## Oryza sativa P0692C11.36-1, Os01g0707300 protein

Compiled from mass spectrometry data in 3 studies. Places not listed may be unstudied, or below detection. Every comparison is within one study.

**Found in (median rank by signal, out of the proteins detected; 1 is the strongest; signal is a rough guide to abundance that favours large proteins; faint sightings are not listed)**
- seed [#2900 of 6000 (1 study)]
- leaf [#3800 of 7500 (1 study)]

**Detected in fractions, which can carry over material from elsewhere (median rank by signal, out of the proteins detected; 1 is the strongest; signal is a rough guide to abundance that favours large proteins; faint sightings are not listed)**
- leaf sheath, plasma membrane [#540 of 1900 (1 study)]

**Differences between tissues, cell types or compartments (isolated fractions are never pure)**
- seed vs leaf, in Oryza sativa: 3.4x higher (n=3)